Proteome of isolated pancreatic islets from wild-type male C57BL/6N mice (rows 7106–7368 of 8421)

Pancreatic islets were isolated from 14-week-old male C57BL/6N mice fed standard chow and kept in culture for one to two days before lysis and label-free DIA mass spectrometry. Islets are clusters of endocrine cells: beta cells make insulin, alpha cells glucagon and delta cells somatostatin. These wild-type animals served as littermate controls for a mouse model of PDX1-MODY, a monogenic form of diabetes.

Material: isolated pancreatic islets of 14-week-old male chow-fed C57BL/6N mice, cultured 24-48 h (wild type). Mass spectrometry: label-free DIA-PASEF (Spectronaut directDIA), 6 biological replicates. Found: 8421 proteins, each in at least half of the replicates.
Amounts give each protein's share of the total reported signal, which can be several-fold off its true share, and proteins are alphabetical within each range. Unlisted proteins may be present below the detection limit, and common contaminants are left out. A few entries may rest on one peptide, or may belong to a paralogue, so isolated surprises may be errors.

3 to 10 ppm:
  Aar2
  Aasdhppt
  Abhd5
  Acot1
  Actr6
  Amer2
  Ankrd49
  Ap4e1
  Apbb2
  Aplp2
  Arhgap27
  Arid2
  Arid4b
  Arrdc1
  Asb6
  Atad2
  B3galt4
  B3glct
  Baz1a
  Bicd2
  Bloc1s2
  Bmp2k
  Brpf1
  Bud13
  C2cd2
  Cacna1c
  Camk1d
  Cavin3
  Ccdc174
  Ccser1
  Cd99l2
  Cdc42ep4
  Cdh15
  Cdkn2b
  Cenpe
  Cep41
  Ces1d
  Chaf1a
  Chrd
  Ckm
  Cluap1
  Cnot8
  Col4a2
  Col6a5
  Crb3
  Crlf3
  Crybg3
  Cttnbp2nl
  Cwc25
  Cyb5r4
  Cybb
  Cyp2s1
  Cyp3a13
  Depdc5
  Dgcr2
  Dhrsx
  Dhx34
  Dis3l
  Dpp10
  Dtwd1
  Dusp12
  Efcab7
  Elf1
  Enpp6
  Entpd7
  Ercc4
  Fam118b
  Far2
  Fastkd5
  Fgd1
  Fhip2b
  Foxk1
  Gab1
  Gfra1
  Gpbp1l1
  Gpc6
  Gpn3
  Grb7
  Grk6
  Gtf2h4
  Gtf2h5
  Gtpbp10
  Gtpbp6
  H3c1
  Haus7
  Hmces
  Hmgcs2
  Hnf4a
  Hoga1
  Hps4
  Ifit3
  Igkv6-17
  Ikbip
  Ino80
  Inpp5e
  Intu
  Isg20l2
  Itga7
  Itgb1bp1
  Jam3
  Kat5
  Kdm3a
  Kdm4c
  Klf3
  Maneal
  Mast3
  Me3
  Med13
  Med27
  Med9
  Megf8
  Mib2
  Mki67
  Mlh1
  Mlkl
  Mmp2
  Mpg
  Mphosph6
  Mplkip
  Mpp3
  Mpped2
  Mras
  Mrpl52
  Mrps18b
  Mrps25
  Mtfmt
  Mtmr10
  Myo9b
  Mzt1
  Nbn
  Ncoa3
  Nde1
  Ndfip2
  Nedd1
  Nepro
  Nfkbil1
  Nipal2
  Nol10
  Nr2c2ap
  Nrp2
  Nudt15
  Nxn
  Ogfod2
  Orc4
  P0C913 (Overexpressed in colon carcinoma 1 protein homolog)
  Pakap
  Pan2
  Pank1
  Paqr3
  Patl1
  Pcdh15
  Pcdha10
  Pdk4
  Pex13
  Phax
  Phf12
  Pld4
  Plvap
  Pol
  Polg
  Pomgnt1
  Ppp3cc
  Prpf40b
  Pstk
  Ptpn13
  Pus7l
  Pusl1
  Q9CRW3 (UPF0538 protein C2orf76 homolog)
  Q9DAY5 (UPF0669 protein C6orf120 homolog)
  R3hcc1l
  Rab27b
  Ramac
  Rasgrf2
  Rbl2
  Rcor3
  Rex1bd
  Rfx3
  Rgs10
  Ric1
  Rnaseh2c
  Rnf135
  Rnft1
  rp9
  Rpusd3
  Rspry1
  Rsrp1
  Samd1
  Sbf2
  Sdcbp
  Sdk1
  Serhl
  Serpina6
  Serpine2
  Setdb1
  Sgf29
  Sgms2
  Shq1
  Sirt1
  Slc22a8
  Slc26a2
  Slc2a5
  Slc2a6
  Slc36a4
  Slc38a2
  Slc44a2
  Slc4a2
  Slc66a2
  Slc7a6
  Smurf2
  Snx33
  Spast
  Spg11
  Spred2
  Srgap2
  St18
  Stac3
  Stmn3
  Stom
  Sugp2
  Supt20h
  Susd2
  Synm
  Syt4
  Tab3
  Tbc1d10a
  Tbc1d30
  Tbp
  Ten1
  Tia1
  Tjap1
  Tlr13
  Tm4sf4
  Tmbim1
  Tmcc2
  Tmed6
  Tmem176a
  Tmem208
  Tmem67
  Tmtc4
  Tmub2
  Tnfaip8l3
  Tnrc6c
  Trmt10a
  Trpv2
  Tyw3
  Ubn1
  Ubr7
  Unc80
  Uqcc5
  Usp22
  Usp40
  Uty
  Vcpkmt
  Wdfy2
  Wdr53
  Wdtc1
  Xbp1
  Yes1
  Zfyve27
  Zkscan3
  Zmat3
  Znf143
  Znf768